Title: PF3D7_0309100 – Uncharacterized protein in Plasmodium falciparum

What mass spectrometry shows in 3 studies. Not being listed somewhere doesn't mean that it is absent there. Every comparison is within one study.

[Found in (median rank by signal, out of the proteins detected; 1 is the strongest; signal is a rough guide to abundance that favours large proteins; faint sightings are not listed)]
stage V gametocytes — no. 240 of 2300 (1 study)
cultured cells — no. 1100 of 4100 (1 study)
gametocytes — no. 2800 of 4700 (1 study)

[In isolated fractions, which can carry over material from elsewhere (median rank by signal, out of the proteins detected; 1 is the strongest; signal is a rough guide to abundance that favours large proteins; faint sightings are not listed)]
gametocytes, 35-45% sucrose fraction — no. 120 of 1700 (1 study)
gametocytes, 45-60% sucrose fraction — no. 130 of 1700 (1 study)
gametocytes, 25-35% sucrose fraction — no. 300 of 1600 (1 study)

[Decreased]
GD1 knockout vs wild type, day 3 — Plasmodium falciparum gametocytes in cultured human red blood cells — 8.6-fold (n=5)
GD1 knockout vs wild type, day 5 — Plasmodium falciparum gametocytes in cultured human red blood cells — 3.4-fold (n=5)